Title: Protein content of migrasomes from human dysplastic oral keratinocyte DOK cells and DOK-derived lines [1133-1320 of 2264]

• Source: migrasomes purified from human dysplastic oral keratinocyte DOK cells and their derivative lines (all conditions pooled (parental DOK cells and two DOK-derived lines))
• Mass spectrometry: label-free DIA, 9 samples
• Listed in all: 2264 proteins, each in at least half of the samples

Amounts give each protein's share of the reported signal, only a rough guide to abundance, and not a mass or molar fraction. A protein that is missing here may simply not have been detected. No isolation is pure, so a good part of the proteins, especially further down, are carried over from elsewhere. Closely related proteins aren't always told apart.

1133. Calcium uniporter protein, mitochondrial (MCU)	83 ppm, known location: mitochondrion
1134. Putative divalent cation/proton antiporter TMEM165 (TMEM165)	83 ppm, known location: Golgi
1135. Proteasome inhibitor PI31 subunit (PSMF1)	83 ppm, seen in 7 of 9, known location: cytoplasm and endoplasmic reticulum
1136. Serine/threonine-protein phosphatase 2A catalytic subunit alpha isoform (PPP2CA)	83 ppm, known location: cytoplasm and nucleus
1137. Cytoplasmic dynein 1 light intermediate chain 1 (DYNC1LI1)	83 ppm, known location: cytoplasm and chromosome
1138. Gamma-secretase subunit APH-1A (APH1A)	82 ppm, known location: endoplasmic reticulum and Golgi
1139. Claudin domain-containing protein 1 (CLDND1)	82 ppm, known location: cell junction and tight junction
1140. ADP-sugar pyrophosphatase (NUDT5)	81 ppm, known location: nucleus
1141. Eukaryotic translation initiation factor 2 subunit 2 (EIF2S2)	81 ppm, known location: cytoplasm and cytosol
1142. Synaptobrevin homolog YKT6 (YKT6)	81 ppm, known location: cytoplasm and cytosol
1143. 3-hydroxyisobutyryl-CoA hydrolase, mitochondrial (HIBCH)	81 ppm, known location: mitochondrion
1144. Melanotransferrin (MELTF)	81 ppm, known location: cell membrane
1145. Sorbitol dehydrogenase (SORD)	81 ppm, known location: mitochondrion and cell projection
1146. ER membrane protein complex subunit 2 (EMC2)	81 ppm, known location: endoplasmic reticulum
1147. GTP-binding protein Rheb (RHEB)	81 ppm, known location: endomembrane system and lysosome
1148. Multifunctional protein CAD (CAD)	80 ppm, known location: cytoplasm and nucleus
1149. Proteasome adapter and scaffold protein ECM29 (ECPAS)	80 ppm, seen in 6 of 9, known location: endoplasmic reticulum and endosome
1150. Ribose-phosphate pyrophosphokinase 2 (PRPS2)	80 ppm
1151. Lysophospholipid acyltransferase 5 (LPCAT3)	80 ppm, known location: endoplasmic reticulum
1152. Erbin (ERBIN)	80 ppm, known location: cell junction and hemidesmosome
1153. Erlin-1 (ERLIN1)	80 ppm, known location: endoplasmic reticulum
1154. Complement C1q tumor necrosis factor-related protein 3 (C1QTNF3)	79 ppm, known location: secreted
1155. CDGSH iron-sulfur domain-containing protein 1 (CISD1)	79 ppm, known location: mitochondrion
1156. Palmitoyl-protein thioesterase ABHD10, mitochondrial (ABHD10)	79 ppm, known location: mitochondrion
1157. NADH dehydrogenase [ubiquinone] 1 alpha subcomplex subunit 3 (NDUFA3)	79 ppm, known location: mitochondrion
1158. Small ribosomal subunit protein uS7 (RPS5)	79 ppm, known location: cytoplasm and nucleus
1159. Alanine--tRNA ligase, mitochondrial (AARS2)	79 ppm, known location: mitochondrion
1160. Branched-chain-amino-acid aminotransferase, mitochondrial (BCAT2)	79 ppm, known location: mitochondrion
1161. AP-1 complex subunit sigma-1A (AP1S1)	78 ppm, seen in 7 of 9, known location: Golgi and cytoplasmic vesicle membrane
1162. Ribosomal protein S6 kinase alpha-3 (RPS6KA3)	78 ppm, seen in 5 of 9, known location: nucleus and cytoplasm
1163. Radixin (RDX)	78 ppm, known location: cell membrane and cytoplasm
1164. Phospholipid scramblase 3 (PLSCR3)	78 ppm, known location: mitochondrion and nucleus
1165. Lipoamide acyltransferase component of branched-chain alpha-keto acid dehydrogenase complex, mitochondrial (DBT)	78 ppm, known location: mitochondrion
1166. Stromal cell-derived factor 2 (SDF2)	78 ppm, known location: secreted
1167. Neutral amino acid transporter A (SLC1A4)	77 ppm, known location: membrane and melanosome
1168. LEM domain-containing protein 2 (LEMD2)	77 ppm, known location: nucleus and cytoplasm
1169. Pleckstrin homology-like domain family A member 3 (PHLDA3)	77 ppm, known location: cytoplasm and membrane
1170. Retinol dehydrogenase 11 (RDH11)	76 ppm, known location: endoplasmic reticulum
1171. Aldehyde dehydrogenase X, mitochondrial (ALDH1B1)	76 ppm, known location: mitochondrion
1172. Large ribosomal subunit protein mL48 (MRPL48)	76 ppm, known location: mitochondrion
1173. Ran GTPase-activating protein 1 (RANGAP1)	76 ppm, known location: cytoplasm and nucleus
1174. Inner centromere protein (INCENP)	75 ppm, known location: nucleus and chromosome
1175. Arginine--tRNA ligase, cytoplasmic (RARS1)	75 ppm, known location: cytoplasm and cytosol
1176. Coatomer subunit gamma-1 (COPG1)	75 ppm, known location: cytoplasm and Golgi
1177. Actin-related protein 2/3 complex subunit 5-like protein (ARPC5L)	75 ppm, known location: cytoplasm and cytoskeleton
1178. Proteasome subunit beta type-8 (PSMB8)	75 ppm, known location: cytoplasm and nucleus
1179. DNA damage-binding protein 1 (DDB1)	75 ppm, seen in 8 of 9, known location: cytoplasm and nucleus
1180. Large ribosomal subunit protein mL65 (MRPS30)	75 ppm, known location: mitochondrion
1181. NADH dehydrogenase [ubiquinone] 1 alpha subcomplex subunit 11 (NDUFA11)	74 ppm, known location: mitochondrion
1182. Small COPII coat GTPase SAR1A (SAR1A)	74 ppm, known location: endoplasmic reticulum and Golgi
1183. Trophoblast glycoprotein (TPBG)	74 ppm, known location: cell membrane
1184. Alpha-1,3/1,6-mannosyltransferase ALG2 (ALG2)	74 ppm, seen in 6 of 9, known location: endoplasmic reticulum
1185. Inhibitor of nuclear factor kappa-B kinase-interacting protein (IKBIP)	74 ppm, known location: endoplasmic reticulum
1186. Protoporphyrinogen oxidase (PPOX)	74 ppm, seen in 8 of 9, known location: mitochondrion
1187. Keratin, type I cytoskeletal 15 (KRT15)	73 ppm
1188. Eukaryotic translation initiation factor 2 subunit 1 (EIF2S1)	73 ppm, known location: cytoplasm and stress granule
1189. Oxaloacetate tautomerase FAHD1, mitochondrial (FAHD1)	73 ppm, known location: mitochondrion and cytoplasm
1190. Peripheral plasma membrane protein CASK (CASK)	73 ppm, known location: nucleus and cytoplasm
1191. Ubiquitin carboxyl-terminal hydrolase 14 (USP14)	72 ppm, known location: cytoplasm and cell membrane
1192. Acyl-coenzyme A thioesterase 13 (ACOT13)	72 ppm, known location: cytoplasm and cytosol
1193. Thioredoxin reductase 2, mitochondrial (TXNRD2)	72 ppm, known location: mitochondrion
1194. BAG family molecular chaperone regulator 3 (BAG3)	72 ppm, known location: nucleus and cytoplasm
1195. Liprin-beta-1 (PPFIBP1)	72 ppm, known location: cytoplasm and cell cortex
1196. Atlastin-3 (ATL3)	72 ppm, known location: endoplasmic reticulum
1197. Peptidyl-prolyl cis-trans isomerase C (PPIC)	71 ppm, known location: cytoplasm
1198. Proton-coupled zinc antiporter SLC30A1 (SLC30A1)	71 ppm, known location: cell membrane and basolateral cell membrane
1199. Fatty acid-binding protein 5 (FABP5)	71 ppm, known location: cytoplasm and nucleus
1200. Large ribosomal subunit protein uL2 (RPL8)	71 ppm, known location: cytoplasm
1201. Aurora kinase B (AURKB)	71 ppm, known location: nucleus and chromosome
1202. Heme-binding protein 1 (HEBP1)	70 ppm, known location: cytoplasm
1203. Succinyl-CoA:3-ketoacid coenzyme A transferase 1, mitochondrial (OXCT1)	70 ppm, known location: mitochondrion
1204. Kinesin-1 heavy chain (KIF5B)	70 ppm, known location: cytoplasm and cytoskeleton
1205. NEDD8-conjugating enzyme Ubc12 (UBE2M)	70 ppm
1206. ER lumen protein-retaining receptor 1 (KDELR1/KDELR2)	70 ppm, known location: Golgi and cytoplasmic vesicle
1207. Vacuolar protein sorting-associated protein 4B (VPS4B)	70 ppm, known location: late endosome membrane
1208. Cytochrome b-c1 complex subunit 6, mitochondrial (UQCRH)	69 ppm, known location: mitochondrion
1209. Tumor susceptibility gene 101 protein (TSG101)	69 ppm, known location: cytoplasm and early endosome membrane
1210. Carboxypeptidase D (CPD)	69 ppm, known location: cell membrane
1211. G-rich sequence factor 1 (GRSF1)	69 ppm, known location: mitochondrion and cytoplasm
1212. Ubiquitin carboxyl-terminal hydrolase isozyme L3 (UCHL3)	69 ppm, known location: cytoplasm
1213. 7-dehydrocholesterol reductase (DHCR7)	69 ppm, known location: endoplasmic reticulum
1214. RNA cytidine acetyltransferase (NAT10)	69 ppm, known location: nucleus and nucleolus
1215. Charged multivesicular body protein 2a (CHMP2A)	68 ppm, known location: late endosome membrane and nucleus
1216. 4-trimethylaminobutyraldehyde dehydrogenase (ALDH9A1)	68 ppm, known location: cytoplasm and cytosol
1217. Ras-related protein Rab-34 (RAB34)	68 ppm, known location: cytoplasm and Golgi
1218. E3 ubiquitin/ISG15 ligase TRIM25 (TRIM25)	68 ppm, seen in 8 of 9, known location: cytoplasm and stress granule
1219. Small ribosomal subunit protein uS11 (RPS14)	68 ppm, known location: cytoplasm and nucleus
1220. Iron-sulfur clusters transporter ABCB7, mitochondrial (ABCB7)	68 ppm, seen in 8 of 9, known location: mitochondrion
1221. 26S proteasome non-ATPase regulatory subunit 9 (PSMD9)	68 ppm, seen in 8 of 9
1222. 26S proteasome regulatory subunit 6A (PSMC3)	67 ppm, known location: cytoplasm and nucleus
1223. Large ribosomal subunit protein eL34 (RPL34)	67 ppm, seen in 8 of 9, known location: cytoplasm and cytosol
1224. EF-hand domain-containing protein D2 (EFHD2)	67 ppm, known location: membrane raft
1225. GTP:AMP phosphotransferase AK3, mitochondrial (AK3)	67 ppm, known location: mitochondrion
1226. Delta(24)-sterol reductase (DHCR24)	67 ppm, known location: endoplasmic reticulum and Golgi
1227. Perilipin-3 (PLIN3)	66 ppm, known location: lipid droplet and endosome membrane
1228. S-adenosylhomocysteine hydrolase-like protein 1 (AHCYL1)	66 ppm, known location: endoplasmic reticulum and cytoplasm
1229. Testin (TES)	66 ppm, known location: cytoplasm and cell junction
1230. Casein kinase I isoform alpha (CSNK1A1)	66 ppm, known location: cytoplasm and cytoskeleton
1231. Transmembrane 9 superfamily member 2 (TM9SF2)	66 ppm, known location: endosome membrane and Golgi
1232. Mitochondrial import inner membrane translocase subunit Tim9 (TIMM9)	65 ppm, known location: mitochondrion
1233. Proteasome activator complex subunit 2 (PSME2)	65 ppm
1234. dCTP pyrophosphatase 1 (DCTPP1)	65 ppm, known location: mitochondrion and nucleus
1235. Protein S100-P (S100P)	65 ppm, known location: nucleus and cytoplasm
1236. L-xylulose reductase (DCXR)	65 ppm, seen in 7 of 9, known location: membrane
1237. 45 kDa calcium-binding protein (SDF4)	65 ppm, known location: Golgi and cytoplasm
1238. UDP-glucuronosyltransferase 1A6 (UGT1A6)	65 ppm, known location: microsome and endoplasmic reticulum
1239. Metaxin-2 (MTX2)	65 ppm, known location: mitochondrion
1240. ATP synthase F(0) complex subunit k, mitochondrial (ATP5MK)	64 ppm, known location: mitochondrion
1241. Presenilin-1 (PSEN1)	64 ppm, known location: endoplasmic reticulum and Golgi
1242. Receptor tyrosine-protein kinase erbB-2 (ERBB2)	64 ppm, seen in 8 of 9, known location: cell membrane and cell projection
1243. Leukotriene A-4 hydrolase (LTA4H)	64 ppm, known location: cytoplasm
1244. Transmembrane emp24 domain-containing protein 3 (TMED3)	64 ppm, seen in 6 of 9, known location: endoplasmic reticulum and Golgi
1245. Transmembrane protein 205 (TMEM205)	64 ppm, known location: membrane
1246. Glucosamine-6-phosphate deaminase 1 (GNPDA1)	64 ppm, known location: cytoplasm
1247. Secernin-1 (SCRN1)	64 ppm, known location: cytoplasm
1248. Frizzled-2 (FZD2)	64 ppm, seen in 8 of 9, known location: membrane and cell membrane
1249. NADH dehydrogenase [ubiquinone] 1 alpha subcomplex subunit 7 (NDUFA7)	64 ppm, known location: mitochondrion
1250. Embigin (EMB)	64 ppm, known location: cell membrane and synapse
1251. SPRY domain-containing protein 4 (SPRYD4)	64 ppm
1252. ADP-ribosylation factor-like protein 3 (ARL3)	64 ppm, known location: Golgi and cytoplasm
1253. 26S proteasome non-ATPase regulatory subunit 12 (PSMD12)	63 ppm
1254. Membrane-associated progesterone receptor component 2 (PGRMC2)	63 ppm, known location: membrane and nucleus
1255. Zinc transporter 7 (SLC30A7)	63 ppm, seen in 8 of 9, known location: Golgi and cytoplasmic vesicle
1256. GDP-L-fucose synthase (GFUS)	63 ppm
1257. Selenoprotein F (SELENOF)	63 ppm, seen in 8 of 9, known location: endoplasmic reticulum
1258. Dual specificity mitogen-activated protein kinase kinase 1 (MAP2K1)	63 ppm, known location: cytoplasm and cytoskeleton
1259. Integrin alpha-5 (ITGA5)	63 ppm, known location: cell membrane and cell junction
1260. Rho GTPase-activating protein 1 (ARHGAP1)	63 ppm, known location: cytoplasm
1261. V-type proton ATPase subunit E 1 (ATP6V1E1)	62 ppm, seen in 8 of 9, known location: apical cell membrane and cytoplasmic vesicle
1262. Beta-glucuronidase (GUSB)	62 ppm, known location: lysosome
1263. Glycine cleavage system H protein, mitochondrial (GCSH)	62 ppm, known location: mitochondrion
1264. Small ribosomal subunit protein bS6m (MRPS6)	62 ppm, known location: mitochondrion
1265. Cystatin-A (CSTA)	62 ppm, known location: cytoplasm
1266. Ubiquitin-like protein ISG15 (ISG15)	62 ppm, seen in 8 of 9, known location: cytoplasm and secreted
1267. Agrin (AGRN)	62 ppm, known location: secreted and extracellular space
1268. Gamma-glutamylcyclotransferase (GGCT)	62 ppm
1269. Importin subunit alpha-3 (KPNA4)	61 ppm, seen in 8 of 9, known location: cytoplasm and nucleus
1270. Translin (TSN)	61 ppm, known location: cytoplasm and nucleus
1271. Calponin-2 (CNN2)	61 ppm
1272. 6-phosphogluconolactonase (PGLS)	61 ppm, known location: cytoplasm
1273. Tubulin-specific chaperone A (TBCA)	61 ppm, known location: cytoplasm and cytoskeleton
1274. Corrinoid adenosyltransferase MMAB (MMAB)	61 ppm, known location: mitochondrion
1275. Saccharopine dehydrogenase-like oxidoreductase (SCCPDH)	61 ppm, seen in 7 of 9
1276. Prefoldin subunit 6 (PFDN6)	61 ppm
1277. Alpha-mannosidase 2 (MAN2A1)	61 ppm, known location: Golgi
1278. Nectin-1 (NECTIN1)	60 ppm, seen in 8 of 9, known location: cell membrane and cell junction
1279. Torsin-1A-interacting protein 2 (TOR1AIP2)	60 ppm, known location: endoplasmic reticulum and nucleus
1280. Phosphatidylinositol 4-phosphate 5-kinase type-1 alpha (PIP5K1A)	60 ppm, seen in 8 of 9, known location: cell membrane and cytoplasm
1281. Gamma-soluble NSF attachment protein (NAPG)	60 ppm, known location: membrane and Golgi
1282. Ribonucleoside-diphosphate reductase subunit M2 (RRM2)	60 ppm, known location: cytoplasm and nucleus
1283. Heme oxygenase 2 (HMOX2)	59 ppm, known location: microsome membrane and endoplasmic reticulum
1284. AP-1 complex subunit beta-1 (AP1B1)	59 ppm, seen in 8 of 9, known location: Golgi and cytoplasmic vesicle
1285. Large ribosomal subunit protein uL30m (MRPL30)	59 ppm, seen in 7 of 9, known location: mitochondrion
1286. Histidine--tRNA ligase, mitochondrial (HARS2)	59 ppm, known location: mitochondrion
1287. Small ribosomal subunit protein mS25 (MRPS25)	59 ppm, known location: mitochondrion
1288. Lysophosphatidylcholine acyltransferase 2 (LPCAT2)	59 ppm, seen in 7 of 9, known location: endoplasmic reticulum and Golgi
1289. Neutrophil gelatinase-associated lipocalin (LCN2)	59 ppm, seen in 8 of 9, known location: secreted and cytoplasmic granule lumen
1290. Ferritin light chain (FTL)	58 ppm, seen in 8 of 9, known location: cytoplasmic vesicle and autophagosome
1291. Clathrin light chain B (CLTB)	58 ppm, known location: cytoplasmic vesicle membrane and membrane
1292. Putative coiled-coil-helix-coiled-coil-helix domain-containing protein CHCHD2P9, mitochondrial (CHCHD2P9/CHCHD2)	58 ppm, known location: mitochondrion
1293. Large ribosomal subunit protein mL38 (MRPL38)	58 ppm, known location: mitochondrion
1294. BTB/POZ domain-containing protein KCTD12 (KCTD12)	58 ppm, seen in 8 of 9, known location: presynaptic cell membrane and postsynaptic cell membrane
1295. Small ribosomal subunit protein uS15 (RPS13)	58 ppm, known location: cytoplasm and nucleus
1296. Vigilin (HDLBP)	58 ppm, seen in 8 of 9, known location: cytoplasm and nucleus
1297. Sterol-4-alpha-carboxylate 3-dehydrogenase, decarboxylating (NSDHL)	58 ppm, known location: endoplasmic reticulum and lipid droplet
1298. ATP-dependent RNA helicase DDX19A (DDX19A/DDX19B)	58 ppm, known location: cytoplasm and nucleus
1299. Small ribosomal subunit protein uS9m (MRPS9)	57 ppm, known location: mitochondrion
1300. Eukaryotic translation initiation factor 3 subunit L (EIF3L)	57 ppm, known location: cytoplasm
1301. GTPase Era, mitochondrial (ERAL1)	57 ppm, known location: mitochondrion
1302. Golgi-resident adenosine 3',5'-bisphosphate 3'-phosphatase (BPNT2)	57 ppm, known location: Golgi
1303. Misshapen-like kinase 1 (MINK1)	57 ppm, known location: cytoplasm and postsynaptic density
1304. Neurolysin, mitochondrial (NLN)	57 ppm, known location: mitochondrion and cytoplasm
1305. Vacuolar protein sorting-associated protein 35 (VPS35)	56 ppm, known location: cytoplasm and membrane
1306. Large ribosomal subunit protein eL28 (RPL28)	56 ppm, known location: cytoplasm
1307. Protein AHNAK2 (AHNAK2)	56 ppm, known location: nucleus
1308. Mitochondrial genome maintenance exonuclease 1 (MGME1)	56 ppm, known location: mitochondrion
1309. Cytochrome c oxidase subunit 7A2-like, mitochondrial (COX7A2L)	56 ppm, known location: mitochondrion
1310. ATP synthase F(0) complex subunit e, mitochondrial (ATP5ME)	56 ppm, known location: mitochondrion
1311. Eukaryotic translation initiation factor 3 subunit D (EIF3D)	56 ppm, seen in 7 of 9, known location: cytoplasm
1312. Large ribosomal subunit protein eL19 (RPL19)	56 ppm, known location: cytoplasm
1313. Spermidine synthase (SRM)	55 ppm
1314. Endoplasmic reticulum membrane protein complex subunit 7 (EMC7)	55 ppm, known location: endoplasmic reticulum
1315. Tumor protein D54 (TPD52L2)	55 ppm
1316. S-phase kinase-associated protein 1 (SKP1)	55 ppm
1317. SLC35A4 upstream open reading frame protein (SLC35A4)	55 ppm, seen in 8 of 9, known location: mitochondrion
1318. Small ribosomal subunit protein uS11m (MRPS11)	55 ppm, known location: mitochondrion
1319. Iron-sulfur cluster assembly factor IBA57, mitochondrial (IBA57)	55 ppm, known location: mitochondrion
1320. Heterogeneous nuclear ribonucleoproteins C1/C2 (HNRNPC)	55 ppm, known location: nucleus